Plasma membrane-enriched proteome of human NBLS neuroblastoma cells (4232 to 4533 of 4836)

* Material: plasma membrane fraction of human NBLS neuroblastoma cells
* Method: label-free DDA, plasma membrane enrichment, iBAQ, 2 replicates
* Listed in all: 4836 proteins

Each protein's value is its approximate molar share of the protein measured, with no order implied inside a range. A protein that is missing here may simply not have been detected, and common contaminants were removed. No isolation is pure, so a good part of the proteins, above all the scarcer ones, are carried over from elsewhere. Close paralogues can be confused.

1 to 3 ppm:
Gene,Protein,Known location
ABHD6,Monoacylglycerol lipase ABHD6,late endosome membrane and lysosome
ACADM,"Medium-chain specific acyl-CoA dehydrogenase, mitochondrial",mitochondrion
ACIN1,Apoptotic chromatin condensation inducer in the nucleus,nucleus and nucleoplasm
ACO1,Cytoplasmic aconitate hydratase,cytoplasm and cytosol
ADAM15,Disintegrin and metalloproteinase domain-containing protein 15,endomembrane system and cell junction
ADAMTS4,A disintegrin and metalloproteinase with thrombospondin motifs 4,secreted and extracellular space
ADGRA2,Adhesion G protein-coupled receptor A2,cell membrane and cell projection
ADGRA3,Adhesion G protein-coupled receptor A3,membrane
AKT3,RAC-gamma serine/threonine-protein kinase,nucleus and cytoplasm
ALS2,Alsin,
ANAPC5,Anaphase-promoting complex subunit 5,nucleus and cytoplasm
ANK3,Ankyrin-3,cytoplasm and cytoskeleton
ANKMY2,Ankyrin repeat and MYND domain-containing protein 2,cell projection and cilium
ANKRD17,Ankyrin repeat domain-containing protein 17,cytoplasm and nucleus
ANKRD44,Serine/threonine-protein phosphatase 6 regulatory ankyrin repeat subunit B,
AP5B1,AP-5 complex subunit beta-1,
APBB1,Amyloid beta precursor protein binding family B member 1,cell membrane and cytoplasm
AREL1,Apoptosis-resistant E3 ubiquitin protein ligase 1,
ARHGAP10,Rho GTPase-activating protein 10,cytoplasm and perinuclear region
ARMT1,Damage-control phosphatase ARMT1,
ASAP1,"Arf-GAP with SH3 domain, ANK repeat and PH domain-containing protein 1",cytoplasm and membrane
ATP1A2,Sodium/potassium-transporting ATPase subunit alpha-2,membrane and cell membrane
BLTP2,Bridge-like lipid transfer protein family member 2,cell membrane and endoplasmic reticulum
BMS1,Ribosome biogenesis protein BMS1 homolog,nucleus and nucleolus
BNIP3L,BCL2/adenovirus E1B 19 kDa protein-interacting protein 3-like,nucleus and endoplasmic reticulum
BRAT1,Integrator complex assembly factor BRAT1,nucleus and cytoplasm
C1orf198,Uncharacterized protein C1orf198,cytoplasm
C1QL1,C1q-related factor,secreted
CABLES2,CDK5 and ABL1 enzyme substrate 2,
CAMSAP2,Calmodulin-regulated spectrin-associated protein 2,cytoplasm and cytoskeleton
CAND2,Cullin-associated NEDD8-dissociated protein 2,nucleus
CAPN7,Calpain-7,nucleus
CARMIL1,F-actin-uncapping protein LRRC16A,cytoplasm and cytoskeleton
CCAR1,Cell division cycle and apoptosis regulator protein 1,cytoplasm and perinuclear region
CCDC9,Coiled-coil domain-containing protein 9,
CDK7,Cyclin-dependent kinase 7,nucleus and cytoplasm
CEP41,Centrosomal protein of 41 kDa,cytoplasm and cytoskeleton
CEP97,Centrosomal protein of 97 kDa,cytoplasm and cytoskeleton
CERS4,Ceramide synthase 4,endoplasmic reticulum
CFAP36,Cilia- and flagella-associated protein 36,nucleus and cytoplasm
CGN,Cingulin,cell junction and tight junction
CHML,Rab proteins geranylgeranyltransferase component A 2,cytoplasm and cytosol
CHST11,Carbohydrate sulfotransferase 11,Golgi
CHUK,Inhibitor of nuclear factor kappa-B kinase subunit alpha,cytoplasm and nucleus
CLCN2,Chloride channel protein 2,cell membrane and basolateral cell membrane
CLPX,"ATP-dependent clpX-like chaperone, mitochondrial",mitochondrion
CNOT10,CCR4-NOT transcription complex subunit 10,cytoplasm and nucleus
COASY,Bifunctional coenzyme A synthase,cytoplasm and mitochondrion
COG1,Conserved oligomeric Golgi complex subunit 1,Golgi
COL22A1,Collagen alpha-1(XXII) chain,secreted and extracellular space
CRISPLD1,Cysteine-rich secretory protein LCCL domain-containing 1,secreted
DAB1,Disabled homolog 1,cytoplasm
DAGLA,Diacylglycerol lipase-alpha,cell membrane and postsynaptic density membrane
DARS2,"Aspartate--tRNA ligase, mitochondrial",mitochondrion
DDR1,Epithelial discoidin domain-containing receptor 1,cell membrane and secreted
DDX19B,ATP-dependent RNA helicase DDX19B,cytoplasm and nucleus
DDX23,Probable ATP-dependent RNA helicase DDX23,nucleus and chromosome
DDX28,Probable ATP-dependent RNA helicase DDX28,nucleus and mitochondrion
DDX56,Probable ATP-dependent RNA helicase DDX56,nucleus and nucleolus
DHTKD1,2-oxoadipate dehydrogenase complex component E1,mitochondrion
DIP2C,Disco-interacting protein 2 homolog C,
DIPK1A,Divergent protein kinase domain 1A,endoplasmic reticulum
DIS3,Exosome complex exonuclease RRP44,cytoplasm and nucleus
DLG5,Disks large homolog 5,cell junction and cell membrane
DOP1B,Protein DOP1B,early endosome membrane and Golgi
DPP9,Dipeptidyl peptidase 9,cytoplasm and cytosol
DPY19L4,Probable C-mannosyltransferase DPY19L4,membrane
ECHDC1,Ethylmalonyl-CoA decarboxylase,cytoplasm and cytosol
ECT2,Protein ECT2,nucleus and cytoplasm
EDC3,Enhancer of mRNA-decapping protein 3,cytoplasm and p-body
EDEM3,ER degradation-enhancing alpha-mannosidase-like protein 3,endoplasmic reticulum
EHBP1,EH domain-binding protein 1,cytoplasm and membrane
ELAPOR1,Endosome/lysosome-associated apoptosis and autophagy regulator 1,cell membrane and late endosome membrane
ELP1,Elongator complex protein 1,cytoplasm and nucleus
ENTPD4,Ectonucleoside triphosphate diphosphohydrolase 4,cytoplasmic vesicle and autophagosome membrane
ENTPD6,Ectonucleoside triphosphate diphosphohydrolase 6,Golgi and secreted
ERCC3,General transcription and DNA repair factor IIH helicase/translocase subunit XPB,nucleus
EXOC6B,Exocyst complex component 6B,
FBXO21,F-box only protein 21,
FBXO41,F-box only protein 41,
FECH,"Ferrochelatase, mitochondrial",mitochondrion
FKTN,Ribitol-5-phosphate transferase FKTN,Golgi and cytoplasm
FNBP1,Formin-binding protein 1,cytoplasm and cytoskeleton
FNBP1L,Formin-binding protein 1-like,cytoplasm and cytoskeleton
FRG1,Protein FRG1,nucleus and cajal body
FTO,Alpha-ketoglutarate-dependent dioxygenase FTO,nucleus and cytoplasm
GBP2/GBP1,Guanylate-binding protein 2,cytoplasmic vesicle membrane and Golgi
GCFC2,Intron Large complex component GCFC2,nucleus and nucleoplasm
GEMIN4,Gem-associated protein 4,cytoplasm and nucleus
GEMIN5,Gem-associated protein 5,nucleus and nucleoplasm
GGA1,ADP-ribosylation factor-binding protein GGA1,Golgi and endosome membrane
GHITM,Growth hormone-inducible transmembrane protein,mitochondrion
GMIP,GEM-interacting protein,
GNB1L,Guanine nucleotide-binding protein subunit beta-like protein 1,cytoplasm and nucleus
GPAM,"Glycerol-3-phosphate acyltransferase 1, mitochondrial",mitochondrion
GPC3,Glypican-3,cell membrane
GPR137,Integral membrane protein GPR137,lysosome
GRK5,G protein-coupled receptor kinase 5,cytoplasm and nucleus
GTF3C1,General transcription factor 3C polypeptide 1,nucleus
GUSB,Beta-glucuronidase,lysosome
HDAC4,Histone deacetylase 4,nucleus and cytoplasm
HEATR6,HEAT repeat-containing protein 6,
HERC4,Probable E3 ubiquitin-protein ligase HERC4,cytoplasm and cytosol
HIBCH,"3-hydroxyisobutyryl-CoA hydrolase, mitochondrial",mitochondrion
HLTF,Helicase-like transcription factor,cytoplasm and nucleus
HTT,Huntingtin,cytoplasm and nucleus
HYCC2,Hyccin 2,cytoplasm and cytosol
INPP5F,Phosphatidylinositide phosphatase SAC2,membrane and clathrin-coated pit
INTS12,Integrator complex subunit 12,nucleus
INTS3,Integrator complex subunit 3,nucleus and cytoplasm
IRF2BP1,Interferon regulatory factor 2-binding protein 1,nucleus
IRS2,Insulin receptor substrate 2,cytoplasm and cytosol
ITGA7,Integrin alpha-7,membrane
ITSN2,Intersectin-2,cytoplasm
JAKMIP1,Janus kinase and microtubule-interacting protein 1,cytoplasm and cytoskeleton
JPH4,Junctophilin-4,cell membrane and endoplasmic reticulum
KANK2,KN motif and ankyrin repeat domain-containing protein 2,cytoplasm and mitochondrion
KCNN3,Small conductance calcium-activated potassium channel protein 3,cell membrane and cytoplasm
KCNQ2,Potassium voltage-gated channel subfamily KQT member 2,cell membrane
KIF11,Kinesin-like protein KIF11,cytoplasm and cytoskeleton
LARP4,La-related protein 4,cytoplasm and stress granule
LCMT2,tRNA wybutosine-synthesizing protein 4,
LPAR1,Lysophosphatidic acid receptor 1,cell surface and cell membrane
LRBA,Lipopolysaccharide-responsive and beige-like anchor protein,cell membrane and endoplasmic reticulum
LRIG2,Leucine-rich repeats and immunoglobulin-like domains protein 2,cell membrane and cytoplasm
LRSAM1,E3 ubiquitin-protein ligase LRSAM1,cytoplasm
LSM14B,Protein LSM14 homolog B,cytoplasm and cytoplasmic ribonucleoprotein granule
LUC7L,Putative RNA-binding protein Luc7-like 1,
MAGEC1,Melanoma-associated antigen C1,cytoplasm
MAGI1,"Membrane-associated guanylate kinase, WW and PDZ domain-containing protein 1",cell junction and tight junction
MAP3K1,Mitogen-activated protein kinase kinase kinase 1,
MDC1,Mediator of DNA damage checkpoint protein 1,nucleus and chromosome
MIOS,GATOR2 complex protein MIOS,lysosome
MON2,Protein MON2 homolog,early endosome membrane
MRPL10,Large ribosomal subunit protein uL10m,mitochondrion
MRPL39,Large ribosomal subunit protein mL39,mitochondrion
MRPS31,Small ribosomal subunit protein mS31,mitochondrion
MSH3,DNA mismatch repair protein Msh3,
MTCL1,Microtubule cross-linking factor 1,lateral cell membrane and apical cell membrane
MTMR14,"Phosphatidylinositol-3,5-bisphosphate 3-phosphatase MTMR14",cytoplasm
MTMR2,"Phosphatidylinositol-3,5-bisphosphate 3-phosphatase MTMR2",cytoplasm and early endosome membrane
MYCBP2,E3 ubiquitin-protein ligase MYCBP2,nucleus and cell projection
MYO5B,Unconventional myosin-Vb,cytoplasm
MYO9B,Unconventional myosin-IXb,cytoplasm and cell cortex
N4BP2,NEDD4-binding protein 2,cytoplasm
NACAD,NAC-alpha domain-containing protein 1,cytoplasm and nucleus
NBR1,Next to BRCA1 gene 1 protein,cytoplasm and cytoplasmic vesicle
NCDN,Neurochondrin,cytoplasm and cytosol
NEDD1,Protein NEDD1,cytoplasm and cytoskeleton
NELFA,Negative elongation factor A,nucleus
NMD3,60S ribosomal export protein NMD3,cytoplasm and nucleus
NOB1,RNA-binding protein NOB1,nucleus
NUDT9,"ADP-ribose pyrophosphatase, mitochondrial",mitochondrion
OGFR,Opioid growth factor receptor,cytoplasm and nucleus
OGT,UDP-N-acetylglucosamine--peptide N-acetylglucosaminyltransferase 110 kDa subunit,nucleus and cytoplasm
ORC5,Origin recognition complex subunit 5,nucleus and chromosome
OSBP,Oxysterol-binding protein 1,cytoplasm and cytosol
PALM2AKAP2,PALM2-AKAP2 fusion protein,apical cell membrane
PCNX1,Pecanex-like protein 1,membrane
PDE3A,"cGMP-inhibited 3',5'-cyclic phosphodiesterase 3A",membrane and cytoplasm
PDE3B,"cGMP-inhibited 3',5'-cyclic phosphodiesterase 3B",membrane
PDPK1/PDPK2P,3-phosphoinositide-dependent protein kinase 1,cytoplasm and nucleus
PDS5B,Sister chromatid cohesion protein PDS5 homolog B,nucleus
PHACTR4,Phosphatase and actin regulator 4,cytoplasm and cell projection
PI4KB,Phosphatidylinositol 4-kinase beta,endomembrane system and mitochondrion
PIGO,"GPI ethanolamine phosphate transferase 3, catalytic subunit",endoplasmic reticulum
PLEKHA7,Pleckstrin homology domain-containing family A member 7,cell junction and adherens junction
PLXNB3,Plexin-B3,cell membrane
PML,Protein PML,nucleus and nucleoplasm
PMPCB,Mitochondrial-processing peptidase subunit beta,mitochondrion
PNKP,Bifunctional polynucleotide phosphatase/kinase,nucleus and chromosome
PNMA1,Paraneoplastic antigen Ma1,nucleus and nucleolus
PNPLA8,Calcium-independent phospholipase A2-gamma,endoplasmic reticulum and mitochondrion
POLD2,DNA polymerase delta subunit 2,nucleus
POLR3B,DNA-directed RNA polymerase III subunit RPC2,nucleus and cytoplasm
POM121,Nuclear envelope pore membrane protein POM 121,nucleus and nuclear pore complex
POMT2,Protein O-mannosyl-transferase 2,endoplasmic reticulum
PPA2,"Inorganic pyrophosphatase 2, mitochondrial",mitochondrion
PPP1R13B,Apoptosis-stimulating of p53 protein 1,cytoplasm and nucleus
PPP1R21,Protein phosphatase 1 regulatory subunit 21,early endosome
PREPL,Prolyl endopeptidase-like,cytoplasm and cytosol
PRRC2B,Protein PRRC2B,
PWP2,Periodic tryptophan protein 2 homolog,nucleus and nucleolus
QNG1,Queuosine 5'-phosphate N-glycosylase/hydrolase,
QRICH1,Transcriptional regulator QRICH1,nucleus and cytoplasm
RABEP1,Rab GTPase-binding effector protein 1,cytoplasm and early endosome
RADIL,Ras-associating and dilute domain-containing protein,
RALGAPB,Ral GTPase-activating protein subunit beta,
RAP1GAP2,Rap1 GTPase-activating protein 2,cytoplasm and perinuclear region
RASA1,Ras GTPase-activating protein 1,cytoplasm
RB1,Retinoblastoma-associated protein,nucleus and cytoplasm
RBM14,RNA-binding protein 14,nucleus and nucleolus
RDH13,Retinol dehydrogenase 13,mitochondrion
RIMS3,Regulating synaptic membrane exocytosis protein 3,synapse
RPUSD2,Pseudouridylate synthase RPUSD2,
RTKN,Rhotekin,
RUFY1,RUN and FYVE domain-containing protein 1,early endosome membrane
SAMD4B,Protein Smaug homolog 2,cytoplasm and nucleus
SCAF4,SR-related and CTD-associated factor 4,nucleus
SCAP,Sterol regulatory element-binding protein cleavage-activating protein,endoplasmic reticulum and Golgi
SCLY,Selenocysteine lyase,cytoplasm and cytosol
SCN3A,Sodium channel protein type 3 subunit alpha,cell membrane and basal cell membrane
SCN5A,Sodium channel protein type 5 subunit alpha,cell membrane and cytoplasm
SDK2,Protein sidekick-2,cell membrane and synapse
SELENON,Selenoprotein N,endoplasmic reticulum
SERPINE1,Plasminogen activator inhibitor 1,secreted
SH3PXD2A,SH3 and PX domain-containing protein 2A,cytoplasm and cell projection
SH3RF1,E3 ubiquitin-protein ligase SH3RF1,cytoplasm and perinuclear region
SHD,SH2 domain-containing adapter protein D,
SHKBP1,SH3KBP1-binding protein 1,lysosome
SHMT1,"Serine hydroxymethyltransferase, cytosolic",cytoplasm
SLC1A2,Excitatory amino acid transporter 2,cell membrane
SLC38A10,Solute carrier family 38 member 10,membrane
SLC6A9,Sodium- and chloride-dependent glycine transporter 1,cell membrane
SMARCD1,SWI/SNF-related matrix-associated actin-dependent regulator of chromatin subfamily D member 1,nucleus
SMPD2,Sphingomyelin phosphodiesterase 2,cell membrane
SPAG5,Sperm-associated antigen 5,cytoplasm and cytoskeleton
SPECC1,Cytospin-B,nucleus and membrane
SRRM1,Serine/arginine repetitive matrix protein 1,nucleus
SSBP3/SSBP2,Single-stranded DNA-binding protein 3,nucleus
STAG2,Cohesin subunit SA-2,nucleus and chromosome
SWAP70,Switch-associated protein 70,cytoplasm and cell membrane
SYNE1,Nesprin-1,nucleus and cytoplasm
SYT7,Synaptotagmin-7,cell membrane and presynaptic cell membrane
TAF15,TATA-binding protein-associated factor 2N,nucleus and cytoplasm
TANC1,Protein TANC1,postsynaptic density
TES,Testin,cytoplasm and cell junction
TEX10,Testis-expressed protein 10,nucleus and nucleoplasm
TGFB1I1,Transforming growth factor beta-1-induced transcript 1 protein,cell junction and focal adhesion
THOC2,THO complex subunit 2,nucleus and cytoplasm
TIMELESS,Protein timeless homolog,nucleus and chromosome
TMC7,Transmembrane channel-like protein 7,membrane
TMEM209,Transmembrane protein 209,membrane and nucleus
TNKS1BP1,182 kDa tankyrase-1-binding protein,nucleus and cytoplasm
TNS1,Tensin-1,cell surface and cell junction
TOM1L2,TOM1-like protein 2,
TOP2A,DNA topoisomerase 2-alpha,cytoplasm and nucleus
TPR,Nucleoprotein TPR,nucleus and nuclear pore complex
TRAF6,TNF receptor-associated factor 6,cytoplasm and cell cortex
TRAPPC12,Trafficking protein particle complex subunit 12,endoplasmic reticulum and nucleus
TRAPPC8,Trafficking protein particle complex subunit 8,Golgi
TRIM3,Tripartite motif-containing protein 3,cytoplasm and early endosome
TRIM32,E3 ubiquitin-protein ligase TRIM32,cytoplasm and mitochondrion
TRMT6,tRNA (adenine(58)-N(1))-methyltransferase non-catalytic subunit TRM6,nucleus
TRNT1,"CCA tRNA nucleotidyltransferase 1, mitochondrial",mitochondrion and cytoplasm
TTC5,Tetratricopeptide repeat protein 5,nucleus and cytoplasm
UBE4B,Ubiquitin conjugation factor E4 B,cytoplasm and nucleus
UBIAD1,UbiA prenyltransferase domain-containing protein 1,endoplasmic reticulum and Golgi
UBP1,Upstream-binding protein 1,nucleus
UBR1,E3 ubiquitin-protein ligase UBR1,cytoplasm and cytosol
UBR3,E3 ubiquitin-protein ligase UBR3,membrane
UNC13B,Protein unc-13 homolog B,cytoplasm and membrane
URI1,Unconventional prefoldin RPB5 interactor 1,nucleus and cytoplasm
USP13,Ubiquitin carboxyl-terminal hydrolase 13,cytoplasm
USP24,Ubiquitin carboxyl-terminal hydrolase 24,
USP47,Ubiquitin carboxyl-terminal hydrolase 47,cytoplasm
VPS41,Vacuolar protein sorting-associated protein 41 homolog,endosome membrane and late endosome membrane
VPS52,Vacuolar protein sorting-associated protein 52 homolog,Golgi and endosome membrane
VPS54,Vacuolar protein sorting-associated protein 54,Golgi and membrane
WASH3P/WASH2P/WASHC1,Putative WAS protein family homolog 3,early endosome and early endosome membrane
WASHC2A,WASH complex subunit 2A,early endosome membrane and cell membrane
WBP11,WW domain-binding protein 11,nucleus and cytoplasm
WDR46,WD repeat-containing protein 46,nucleus and nucleolus
XPO6,Exportin-6,nucleus and cytoplasm
YARS2,"Tyrosine--tRNA ligase, mitochondrial",mitochondrion
ZCCHC8,Zinc finger CCHC domain-containing protein 8,nucleus and nucleoplasm
ZDHHC14,Palmitoyltransferase ZDHHC14,endoplasmic reticulum and Golgi
ZDHHC15,Palmitoyltransferase ZDHHC15,Golgi and postsynaptic density
ZFR,Zinc finger RNA-binding protein,nucleus and cytoplasm
ZNF185,Zinc finger protein 185,cytoplasm and cytoskeleton
ZNF248/ZNF124/ZNF491/…,Zinc finger protein 248,nucleus
ZNF3,Zinc finger protein 3,nucleus
ZWILCH,Protein zwilch homolog,chromosome and centromere

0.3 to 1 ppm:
Gene name,Protein,Known location
ADGRB2,Adhesion G protein-coupled receptor B2,cell membrane and secreted
AKAP1,"A-kinase anchor protein 1, mitochondrial",mitochondrion
AP4B1,AP-4 complex subunit beta-1,Golgi
AQR,RNA helicase aquarius,nucleus and nucleoplasm
ARFIP2,Arfaptin-2,Golgi
CHRNA5,Neuronal acetylcholine receptor subunit alpha-5,synaptic cell membrane and cell membrane
DDX20,Probable ATP-dependent RNA helicase DDX20,cytoplasm and nucleus
DLG4,Disks large homolog 4,cell membrane and postsynaptic density
DNAJC17,DnaJ homolog subfamily C member 17,cytoplasm and nucleus
DUS3L,tRNA-dihydrouridine(47) synthase [NAD(P)(+)]-like,
EFL1,Elongation factor-like GTPase 1,
GIGYF2,GRB10-interacting GYF protein 2,
GNL3L,Guanine nucleotide-binding protein-like 3-like protein,nucleus and nucleolus
INTS6,Integrator complex subunit 6,nucleus and chromosome
LTBP3,Latent-transforming growth factor beta-binding protein 3,secreted and extracellular space
MTMR1,Phosphatidylinositol-3-phosphate phosphatase MTMR1,cell membrane and cytoplasm
PLS3,Plastin-3,cytoplasm
PM20D2,Xaa-Arg dipeptidase,
SEMA4F,Semaphorin-4F,cell membrane and postsynaptic density
SESTD1,SEC14 domain and spectrin repeat-containing protein 1,
SETD3,Actin-histidine N-methyltransferase,cytoplasm and nucleus
SMCR8,Guanine nucleotide exchange protein SMCR8,cytoplasm and nucleus
SYN2,Synapsin-2,synapse
TOX4/TOX/TOX3,TOX high mobility group box family member 4,nucleus and chromosome
USP4,Ubiquitin carboxyl-terminal hydrolase 4,cytoplasm and nucleus
WDR18,WD repeat-containing protein 18,nucleus and nucleolus
WDR3,WD repeat-containing protein 3,nucleus and nucleolus
WNK1,Serine/threonine-protein kinase WNK1,cytoplasm and nucleus
XK,Endoplasmic reticulum membrane adapter protein XK,endoplasmic reticulum